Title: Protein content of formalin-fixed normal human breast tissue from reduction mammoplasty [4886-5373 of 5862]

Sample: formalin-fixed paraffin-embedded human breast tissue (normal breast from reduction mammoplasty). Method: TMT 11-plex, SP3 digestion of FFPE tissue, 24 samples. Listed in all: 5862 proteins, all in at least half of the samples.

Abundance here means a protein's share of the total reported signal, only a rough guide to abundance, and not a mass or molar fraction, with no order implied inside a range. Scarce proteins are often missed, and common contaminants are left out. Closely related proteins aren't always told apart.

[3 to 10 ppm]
gene name	protein
AAR2	Protein AAR2 homolog
ABI2	Abl interactor 2
ACE	Angiotensin-converting enzyme
ADAM15	Disintegrin and metalloproteinase domain-containing protein 15
ADH1A	Alcohol dehydrogenase 1A
ADI1	Acireductone dioxygenase
AFF4	AF4/FMR2 family member 4
AFG2B	ATPase family gene 2 protein homolog B
AGTRAP	Type-1 angiotensin II receptor-associated protein
AHCYL2	Adenosylhomocysteinase 3
ALG1	Chitobiosyldiphosphodolichol beta-mannosyltransferase
ANAPC1	Anaphase-promoting complex subunit 1
ANGEL2	Protein angel homolog 2
ANGPTL2	Angiopoietin-related protein 2
ANKRD13A	Ankyrin repeat domain-containing protein 13A
ANXA8L1	Annexin A8-like protein 1
APAF1	Apoptotic protease-activating factor 1
APLP2	Amyloid beta precursor like protein 2
APOBEC3B	DNA dC->dU-editing enzyme APOBEC-3B
ARG1	Arginase-1
ARHGAP27	Rho GTPase-activating protein 27
ARHGAP8	Rho GTPase-activating protein 8
ARHGEF10L	Rho guanine nucleotide exchange factor 10-like protein
ARHGEF12	Rho guanine nucleotide exchange factor 12
ARHGEF40	Rho guanine nucleotide exchange factor 40
ARID4A	AT-rich interactive domain-containing protein 4A
ARK2N	Protein ARK2N
ARL15	ADP-ribosylation factor-like protein 15
ARMCX1	Armadillo repeat-containing X-linked protein 1
ASCC2	Activating signal cointegrator 1 complex subunit 2
ATG12	Ubiquitin-like protein ATG12
ATP6V1F	V-type proton ATPase subunit F
ATXN3	Ataxin-3
AVL9	Late secretory pathway protein AVL9 homolog
BABAM1	BRISC and BRCA1-A complex member 1
BAD	Bcl2-associated agonist of cell death
BCAT1	Branched-chain-amino-acid aminotransferase, cytosolic
BCL2L1	Bcl-2-like protein 1
BCL9L	B-cell CLL/lymphoma 9-like protein
BECN1	Beclin-1
BLOC1S1	Biogenesis of lysosome-related organelles complex 1 subunit 1
BRWD1	Bromodomain and WD repeat-containing protein 1
C15orf40	UPF0235 protein C15orf40
C1orf122	Uncharacterized protein C1orf122
C2CD2	C2 domain-containing protein 2
CA12	Carbonic anhydrase 12
CAAP1	Caspase activity and apoptosis inhibitor 1
CAB39L	Calcium-binding protein 39-like
CACTIN	Splicing factor Cactin
CADM4	Cell adhesion molecule 4
CAMSAP1	Calmodulin-regulated spectrin-associated protein 1
CASC3	Protein CASC3
CASP4	Caspase-4
CBLL1	E3 ubiquitin-protein ligase Hakai
CCDC134	Coiled-coil domain-containing protein 134
CCDC59	Thyroid transcription factor 1-associated protein 26
CCDC71L	Coiled-coil domain-containing protein 71L
CCDC8	Coiled-coil domain-containing protein 8
CCDC88A	Girdin
CCDC9B	Coiled-coil domain-containing protein 9B
CCNY	Cyclin-Y
CD48	CD48 antigen
CDC42BPG	Serine/threonine-protein kinase MRCK gamma
CDH11	Cadherin-11
CDIPT	CDP-diacylglycerol--inositol 3-phosphatidyltransferase
CDK16	Cyclin-dependent kinase 16
CDKAL1	Threonylcarbamoyladenosine tRNA methylthiotransferase
CDKN1B	Cyclin-dependent kinase inhibitor 1B
CELF2	CUGBP Elav-like family member 2
CHCHD1	Small ribosomal subunit protein mS37
CHMP7	Charged multivesicular body protein 7
CHTF18	Chromosome transmission fidelity protein 18 homolog
CIAO2B	Cytosolic iron-sulfur assembly component 2B
CLEC11A	C-type lectin domain family 11 member A
CLSTN1	Calsyntenin-1
CNOT11	CCR4-NOT transcription complex subunit 11
CNOT4	CCR4-NOT transcription complex subunit 4
COA4	Cytochrome c oxidase assembly factor 4 homolog, mitochondrial
COMMD10	COMM domain-containing protein 10
COMMD3	COMM domain-containing protein 3
COMMD6	COMM domain-containing protein 6
COPS7B	COP9 signalosome complex subunit 7b
COQ3	Ubiquinone biosynthesis O-methyltransferase, mitochondrial
COQ5	2-methoxy-6-polyprenyl-1,4-benzoquinol methylase, mitochondrial
COX17	Cytochrome c oxidase copper chaperone
COX20	Cytochrome c oxidase assembly protein COX20, mitochondrial
CPXM2	Inactive carboxypeptidase-like protein X2
CRBN	Protein cereblon
CRELD1	Protein disulfide isomerase CRELD1
CROCC	Rootletin
CWF19L2	CWF19-like protein 2
CXADR	Coxsackievirus and adenovirus receptor
CXXC1	CXXC-type zinc finger protein 1
CYBC1	Cytochrome b-245 chaperone 1
DAB2IP	Disabled homolog 2-interacting protein
DCTD	Deoxycytidylate deaminase
DDA1	DET1- and DDB1-associated protein 1
DENND2D	DENN domain-containing protein 2D
DFFB	DNA fragmentation factor subunit beta
DGUOK	Deoxyguanosine kinase, mitochondrial
DHODH	Dihydroorotate dehydrogenase (quinone), mitochondrial
DHRS3	Short-chain dehydrogenase/reductase 3
DHX40	Probable ATP-dependent RNA helicase DHX40
DIP2A	Disco-interacting protein 2 homolog A
DMAC2L	ATP synthase subunit s, mitochondrial
DNAJC21	DnaJ homolog subfamily C member 21
DOCK5	Dedicator of cytokinesis protein 5
DOHH	Deoxyhypusine hydroxylase
DOK3	Docking protein 3
DPH2	2-(3-amino-3-carboxypropyl)histidine synthase subunit 2
DPM3	Dolichol-phosphate mannosyltransferase subunit 3
DTNB	Dystrobrevin beta
DUS2	tRNA-dihydrouridine(20) synthase [NAD(P)+]-like
DYNLT1	Dynein light chain Tctex-type 1
DYRK1A	Dual specificity tyrosine-phosphorylation-regulated kinase 1A
EHBP1	EH domain-binding protein 1
EIF4EBP1	Eukaryotic translation initiation factor 4E-binding protein 1
EIF4ENIF1	Eukaryotic translation initiation factor 4E transporter
ELMO3	Engulfment and cell motility protein 3
ELP2	Elongator complex protein 2
EMSY	BRCA2-interacting transcriptional repressor EMSY
ENAM	Enamelin
EPB41L5	Band 4.1-like protein 5
EPHA2	Ephrin type-A receptor 2
EPHB4	Ephrin type-B receptor 4
ERAL1	GTPase Era, mitochondrial
ERI1	3'-5' exoribonuclease 1
EVI2A	Protein EVI2A
EXOSC5	Exosome complex component RRP46
FADS2	Acyl-CoA 6-desaturase
FAM120B	Constitutive coactivator of peroxisome proliferator-activated receptor gamma
FAM133A	Protein FAM133A
FAM210A	Protein FAM210A
FAM76A	Protein FAM76A
FAM76B	Protein FAM76B
FANCI	Fanconi anemia group I protein
FBN2	Fibrillin-2
FBP2	Fructose-1,6-bisphosphatase isozyme 2
FBXL18	F-box/LRR-repeat protein 18
FBXL20	F-box/LRR-repeat protein 20
FBXO7	F-box only protein 7
FIBP	Acidic fibroblast growth factor intracellular-binding protein
FOCAD	Focadhesin
FOLR1	Folate receptor alpha
GABARAPL2	Gamma-aminobutyric acid receptor-associated protein-like 2
GABPB1	GA-binding protein subunit beta-1
GALNT1	Polypeptide N-acetylgalactosaminyltransferase 1
GATD1	Glutamine amidotransferase-like class 1 domain-containing protein 1
GCC1	GRIP and coiled-coil domain-containing protein 1
GDF15	Growth/differentiation factor 15
GFER	FAD-linked sulfhydryl oxidase ALR
GGACT	Gamma-glutamylaminecyclotransferase
GGPS1	Geranylgeranyl pyrophosphate synthase
GLT8D1	Glycosyltransferase 8 domain-containing protein 1
GLTP	Glycolipid transfer protein
GNG2	Guanine nucleotide-binding protein G(I)/G(S)/G(O) subunit gamma-2
GOLGA7	Golgin subfamily A member 7
GOLM2	Protein GOLM2
GOLT1B	Vesicle transport protein GOT1B
GPALPP1	GPALPP motifs-containing protein 1
GPC4	Glypican-4
GPR160	Probable G-protein coupled receptor 160
GPS2	G protein pathway suppressor 2
GSE1	Genetic suppressor element 1
GSTA1	Glutathione S-transferase A1
GTF2E1	General transcription factor IIE subunit 1
GTF2H2	General transcription factor IIH subunit 2
GTPBP10	GTP-binding protein 10
GTPBP6	Putative GTP-binding protein 6
GXYLT1	Glucoside xylosyltransferase 1
HBG1	Hemoglobin subunit gamma-1
HEMGN	Hemogen
HINT3	Adenosine 5'-monophosphoramidase HINT3
HLA-DQA1	HLA class II histocompatibility antigen, DQ alpha 1 chain
HMG20B	SWI/SNF-related matrix-associated actin-dependent regulator of chromatin subfamily E member 1-related
HNF1A	Hepatocyte nuclear factor 1-alpha
HOOK1	Protein Hook homolog 1
HOOK2	Protein Hook homolog 2
HSPA6	Heat shock 70 kDa protein 6
ICAM3	Intercellular adhesion molecule 3
IGHMBP2	DNA-binding protein SMUBP-2
IGKV1-17	Immunoglobulin kappa variable 1-17
IGLV3-21	Immunoglobulin lambda variable 3-21
IL12RB2	Interleukin-12 receptor subunit beta-2
IL7R	Interleukin-7 receptor subunit alpha
IMPACT	Protein IMPACT
INTS14	Integrator complex subunit 14
INTS4	Integrator complex subunit 4
IPO8	Importin-8
IQSEC1	IQ motif and SEC7 domain-containing protein 1
IRAK1	Interleukin-1 receptor-associated kinase 1
ISLR	Immunoglobulin superfamily containing leucine-rich repeat protein
ITCH	E3 ubiquitin-protein ligase Itchy homolog
ITPK1	Inositol-tetrakisphosphate 1-kinase
JMJD6	Bifunctional arginine demethylase and lysyl-hydroxylase JMJD6
KAT8	Histone acetyltransferase KAT8
KCTD14	BTB/POZ domain-containing protein KCTD14
KCTD18	BTB/POZ domain-containing protein KCTD18
KDM4B	Lysine-specific demethylase 4B
KHDC4	KH homology domain-containing protein 4
KIAA1143	Uncharacterized protein KIAA1143
KIF1C	Kinesin-like protein KIF1C
KIF22	Kinesin-like protein KIF22
KIF23	Kinesin-like protein KIF23
KIF3A	Kinesin-like protein KIF3A
L3MBTL2	Lethal(3)malignant brain tumor-like protein 2
LAMTOR2	Ragulator complex protein LAMTOR2
LCP2	Lymphocyte cytosolic protein 2
LDB1	LIM domain-binding protein 1
LGALS7	Galectin-7
LIMCH1	LIM and calponin homology domains-containing protein 1
LIMD2	LIM domain-containing protein 2
LOX	Protein-lysine 6-oxidase
LPIN1	Phosphatidate phosphatase LPIN1
LRCH3	DISP complex protein LRCH3
LRRC1	Leucine-rich repeat-containing protein 1
LYRM4	LYR motif-containing protein 4
MAN1B1	Endoplasmic reticulum mannosyl-oligosaccharide 1,2-alpha-mannosidase
MAN2A1	Alpha-mannosidase 2
MAN2B2	Epididymis-specific alpha-mannosidase
MAPKAPK3	MAP kinase-activated protein kinase 3
MARS2	Methionine--tRNA ligase, mitochondrial
MAZ	Myc-associated zinc finger protein
MBLAC2	Acyl-coenzyme A thioesterase MBLAC2
MED15	Mediator of RNA polymerase II transcription subunit 15
MED20	Mediator of RNA polymerase II transcription subunit 20
MED24	Mediator of RNA polymerase II transcription subunit 24
MED29	Mediator of RNA polymerase II transcription subunit 29
MED8	Mediator of RNA polymerase II transcription subunit 8
METTL26	Methyltransferase-like 26
MEX3A	RNA-binding protein MEX3A
MFAP5	Microfibrillar-associated protein 5
MFF	Mitochondrial fission factor
MFN1	Mitofusin-1
MGLL	Monoglyceride lipase
MGME1	Mitochondrial genome maintenance exonuclease 1
MICU1	Calcium uptake protein 1, mitochondrial
MINK1	Misshapen-like kinase 1
MISP	Mitotic interactor and substrate of PLK1
MKRN2	E3 ubiquitin-protein ligase makorin-2
MLKL	Mixed lineage kinase domain-like protein
MLST8	Target of rapamycin complex subunit LST8
MMRN2	Multimerin-2
MOCS2	Molybdopterin synthase catalytic subunit
MRPL33	Large ribosomal subunit protein bL33m
MSL1	Male-specific lethal 1 homolog
MSRB2	Methionine-R-sulfoxide reductase B2, mitochondrial
MTBP	Mdm2-binding protein
MTMR14	Phosphatidylinositol-3,5-bisphosphate 3-phosphatase MTMR14
MTMR6	Phosphatidylinositol-3,5-bisphosphate 3-phosphatase MTMR6
MTMR9	Myotubularin-related protein 9
MXRA7	Matrix-remodeling-associated protein 7
NAA30	N-alpha-acetyltransferase 30
NAA40	N-alpha-acetyltransferase 40
NAB2	NGFI-A-binding protein 2
NAV1	Neuron navigator 1
NCOA7	Nuclear receptor coactivator 7
NDC1	Nucleoporin NDC1
NDUFAB1	Acyl carrier protein, mitochondrial
NDUFAF3	NADH dehydrogenase [ubiquinone] 1 alpha subcomplex assembly factor 3
NDUFAF7	Protein arginine methyltransferase NDUFAF7, mitochondrial
NDUFB8	NADH dehydrogenase [ubiquinone] 1 beta subcomplex subunit 8, mitochondrial
NEDD1	Protein NEDD1
NF1	Neurofibromin
NFATC2	Nuclear factor of activated T-cells, cytoplasmic 2
NLRP2	NACHT, LRR and PYD domains-containing protein 2
NLRX1	NLR family member X1
NODAL	Nodal homolog
NOL3	Nucleolar protein 3
NOL8	Nucleolar protein 8
NOM1	Nucleolar MIF4G domain-containing protein 1
NOP10	H/ACA ribonucleoprotein complex subunit 3
NPL	N-acetylneuraminate lyase
NR2F2	COUP transcription factor 2
NR2F6	Nuclear receptor subfamily 2 group F member 6
NSD2	Histone-lysine N-methyltransferase NSD2
NSL1	Kinetochore-associated protein NSL1 homolog
NSMCE3	Non-structural maintenance of chromosomes element 3 homolog
NT5C3A	Cytosolic 5'-nucleotidase 3A
NUDT1	Oxidized purine nucleoside triphosphate hydrolase
NUDT16L1	Tudor-interacting repair regulator protein
NUDT8	Mitochondrial coenzyme A diphosphatase NUDT8
NUMBL	Numb-like protein
OGFOD3	2-oxoglutarate and iron-dependent oxygenase domain-containing protein 3
ORC4	Origin recognition complex subunit 4
OTUD4	OTU domain-containing protein 4
OVCA2	Esterase OVCA2
PACS2	Phosphofurin acidic cluster sorting protein 2
PALD1	Paladin
PBK	Lymphokine-activated killer T-cell-originated protein kinase
PCMTD1	Protein-L-isoaspartate O-methyltransferase domain-containing protein 1
PCTP	Phosphatidylcholine transfer protein
PCYOX1L	Prenylcysteine oxidase 1-like
PDE4DIP	Myomegalin
PDGFRB	Platelet-derived growth factor receptor beta
PDZD11	PDZ domain-containing protein 11
PHAX	Phosphorylated adapter RNA export protein
PHF8	Histone lysine demethylase PHF8
PHKA1	Phosphorylase b kinase regulatory subunit alpha, skeletal muscle isoform
PHKA2	Phosphorylase b kinase regulatory subunit alpha, liver isoform
PHLDB2	Pleckstrin homology-like domain family B member 2
PHYH	Phytanoyl-CoA dioxygenase, peroxisomal
PHYHD1	Phytanoyl-CoA dioxygenase domain-containing protein 1
PIH1D1	PIH1 domain-containing protein 1
PIK3C2A	Phosphatidylinositol 4-phosphate 3-kinase C2 domain-containing subunit alpha
PIP4P1	Type 1 phosphatidylinositol 4,5-bisphosphate 4-phosphatase
PIP5K1C	Phosphatidylinositol 4-phosphate 5-kinase type-1 gamma
PLAUR	Urokinase plasminogen activator surface receptor
PLEKHA1	Pleckstrin homology domain-containing family A member 1
PMS2	Mismatch repair endonuclease PMS2
POLR1B	DNA-directed RNA polymerase I subunit RPA2
POLR1F	DNA-directed RNA polymerase I subunit RPA43
POLR2I	DNA-directed RNA polymerase II subunit RPB9
POLR2M	DNA-directed RNA polymerase II subunit GRINL1A
POLR3F	DNA-directed RNA polymerase III subunit RPC6
POM121C	Nuclear envelope pore membrane protein POM 121C
POMP	Proteasome maturation protein
POP4	Ribonuclease P protein subunit p29
POTEI	POTE ankyrin domain family member I
PPP1R11	E3 ubiquitin-protein ligase PPP1R11
PPP1R14B	Protein phosphatase 1 regulatory subunit 14B
PPP2R1B	Serine/threonine-protein phosphatase 2A 65 kDa regulatory subunit A beta isoform
PPP3CB	Serine/threonine-protein phosphatase 2B catalytic subunit beta isoform
PPP3R1	Calcineurin subunit B type 1
PRKCB	Protein kinase C beta type
PRMT2	Protein arginine N-methyltransferase 2
PROM1	Prominin-1
PRPF39	Pre-mRNA-processing factor 39
PSMG3	Proteasome assembly chaperone 3
PTK2B	Protein-tyrosine kinase 2-beta
PTPRE	Receptor-type tyrosine-protein phosphatase epsilon
PTX3	Pentraxin-related protein PTX3
PUDP	Pseudouridine-5'-phosphatase
PVR	Poliovirus receptor
RAB3IL1	Guanine nucleotide exchange factor for Rab-3A
RABL2B	Rab-like protein 2B
RAD1	Cell cycle checkpoint protein RAD1
RANBP10	Ran-binding protein 10
RASA3	Ras GTPase-activating protein 3
RBCK1	RanBP-type and C3HC4-type zinc finger-containing protein 1
RBMX2	RNA-binding motif protein, X-linked 2
RCSD1	CapZ-interacting protein
RELL1	RELT-like protein 1
RHBDD2	Rhomboid domain-containing protein 2
RINT1	RAD50-interacting protein 1
RIOK1	Serine/threonine-protein kinase RIO1
RIOX1	Ribosomal oxygenase 1
RNASEH2B	Ribonuclease H2 subunit B
RNF14	E3 ubiquitin-protein ligase RNF14
RNF169	E3 ubiquitin-protein ligase RNF169
RNF220	E3 ubiquitin-protein ligase RNF220
RPP25	Ribonuclease P protein subunit p25
RPUSD2	Pseudouridylate synthase RPUSD2
RSBN1L	Lysine-specific demethylase RSBN1L
RTN4IP1	NAD(P)H oxidoreductase RTN4IP1, mitochondrial
RUNX1	Runt-related transcription factor 1
SAAL1	Protein SAAL1
SAMD1	Sterile alpha motif domain-containing protein 1
SAMD4B	Protein Smaug homolog 2
SAMD9L	Sterile alpha motif domain-containing protein 9-like
SARG	Specifically androgen-regulated gene protein
SCAI	Protein SCAI
SCARB1	Scavenger receptor class B member 1
SCD	Stearoyl-CoA desaturase
SCFD2	Sec1 family domain-containing protein 2
SDHAF2	Succinate dehydrogenase assembly factor 2, mitochondrial
SDS	L-serine dehydratase/L-threonine deaminase
SELENOO	Protein adenylyltransferase SelO, mitochondrial
SEPHS2	Selenide, water dikinase 2
SF3B5	Splicing factor 3B subunit 5
SFT2D3	Vesicle transport protein SFT2C
SH2D4A	SH2 domain-containing protein 4A
SH3BP4	SH3 domain-binding protein 4
SIGLEC1	Sialoadhesin
SLC30A9	Proton-coupled zinc antiporter SLC30A9, mitochondrial
SLC38A10	Solute carrier family 38 member 10
SLC39A11	Zinc transporter ZIP11
SLC4A2	Anion exchange protein 2
SLC4A7	Sodium bicarbonate cotransporter 3
SLFN11	Schlafen family member 11
SLPI	Antileukoproteinase
SMC6	Structural maintenance of chromosomes protein 6
SMG9	Nonsense-mediated mRNA decay factor SMG9
SNAPIN	SNARE-associated protein Snapin
SNIP1	Smad nuclear-interacting protein 1
SNX29	Sorting nexin-29
SNX30	Sorting nexin-30
SORL1	Sortilin-related receptor
SOWAHC	Ankyrin repeat domain-containing protein SOWAHC
SPAG7	Sperm-associated antigen 7
SPATS2	Spermatogenesis-associated serine-rich protein 2
SPG7	Mitochondrial inner membrane m-AAA protease component paraplegin
SPRYD7	SPRY domain-containing protein 7
STAP2	Signal-transducing adaptor protein 2
STAT5B	Signal transducer and activator of transcription 5B
STEAP4	Metalloreductase STEAP4
STX16	Syntaxin-16
STX3	Syntaxin-3
STX6	Syntaxin-6
SUZ12	Polycomb protein SUZ12
SYF2	Pre-mRNA-splicing factor SYF2
SYNE3	Nesprin-3
SYNJ2BP	Synaptojanin-2-binding protein
SYTL1	Synaptotagmin-like protein 1
TAF7	Transcription initiation factor TFIID subunit 7
TAOK2	Serine/threonine-protein kinase TAO2
TAPBPL	Tapasin-related protein
TARBP2	RISC-loading complex subunit TARBP2
TBCEL	Tubulin-specific chaperone cofactor E-like protein
TBP	TATA-box-binding protein
TFAP2A	Transcription factor AP-2-alpha
THBS4	Thrombospondin-4
TIMM21	Mitochondrial import inner membrane translocase subunit Tim21
TJAP1	Tight junction-associated protein 1
TLE5	TLE family member 5
TM9SF1	Transmembrane 9 superfamily member 1
TMEM106B	Transmembrane protein 106B
TMEM126A	Transmembrane protein 126A
TMEM209	Transmembrane protein 209
TMF1	TATA element modulatory factor
TMUB1	Transmembrane and ubiquitin-like domain-containing protein 1
TNFAIP8	Tumor necrosis factor alpha-induced protein 8
TOM1L1	TOM1-like protein 1
TOR1A	Torsin-1A
TOR1AIP2	Torsin-1A-interacting protein 2
TPPP	Tubulin polymerization-promoting protein
TRABD	TraB domain-containing protein
TRAF2	TNF receptor-associated factor 2
TRAFD1	TRAF-type zinc finger domain-containing protein 1
TRAPPC12	Trafficking protein particle complex subunit 12
TRAPPC2L	Trafficking protein particle complex subunit 2-like protein
TRAPPC6B	Trafficking protein particle complex subunit 6B
TRIM27	Zinc finger protein RFP
TRIM32	E3 ubiquitin-protein ligase TRIM32
TRIM38	E3 ubiquitin-protein ligase TRIM38
TRIM4	E3 ubiquitin-protein ligase TRIM4
TRIM65	E3 ubiquitin-protein ligase TRIM65
TRIO	Triple functional domain protein
TSPYL1	Testis-specific Y-encoded-like protein 1
TTC9	Tetratricopeptide repeat protein 9A
TUBB4A	Tubulin beta-4A chain
TUBGCP3	Gamma-tubulin complex component 3
TXN2	Thioredoxin, mitochondrial
TXNIP	Thioredoxin-interacting protein
UBAC1	Ubiquitin-associated domain-containing protein 1
UBAP1	Ubiquitin-associated protein 1
UBE2E2	Ubiquitin-conjugating enzyme E2 E2
UBE2G2	Ubiquitin-conjugating enzyme E2 G2
UBE2J1	Ubiquitin-conjugating enzyme E2 J1
UBE2L6	Ubiquitin/ISG15-conjugating enzyme E2 L6
UBQLN4	Ubiquilin-4
UBR2	E3 ubiquitin-protein ligase UBR2
UCKL1	Uridine-cytidine kinase-like 1
UNC13D	Protein unc-13 homolog D
UPF3A	Regulator of nonsense transcripts 3A
UQCC2	Ubiquinol-cytochrome c reductase complex assembly factor 2
USF1	Upstream stimulatory factor 1
USP28	Ubiquitin carboxyl-terminal hydrolase 28
USP3	Ubiquitin carboxyl-terminal hydrolase 3
USP34	Ubiquitin carboxyl-terminal hydrolase 34
USP4	Ubiquitin carboxyl-terminal hydrolase 4
VCAM1	Vascular cell adhesion protein 1
VPS26C	Vacuolar protein sorting-associated protein 26C
VPS37A	Vacuolar protein sorting-associated protein 37A
VPS37B	Vacuolar protein sorting-associated protein 37B
VTI1A	Vesicle transport through interaction with t-SNAREs homolog 1A
WASHC3	WASH complex subunit 3
WDR45B	WD repeat domain phosphoinositide-interacting protein 3
WIPF2	WAS/WASL-interacting protein family member 2
WIPI2	WD repeat domain phosphoinositide-interacting protein 2
XDH	Xanthine dehydrogenase/oxidase
XIAP	E3 ubiquitin-protein ligase XIAP
XPO6	Exportin-6
YEATS4	YEATS domain-containing protein 4
YIPF5	Protein YIPF5
YJU2	Splicing factor YJU2
ZAP70	Tyrosine-protein kinase ZAP-70
ZC3H7B	Zinc finger CCCH domain-containing protein 7B
ZCCHC17	Zinc finger CCHC domain-containing protein 17
ZFAND6	AN1-type zinc finger protein 6
ZFC3H1	Zinc finger C3H1 domain-containing protein
ZFX	Zinc finger X-chromosomal protein
ZMYM2	Zinc finger MYM-type protein 2
ZNF280C	Zinc finger protein 280C
ZNF346	Zinc finger protein 346
ZNF629	Zinc finger protein 629
ZNRD2	Protein ZNRD2
ZSWIM8	Zinc finger SWIM domain-containing protein 8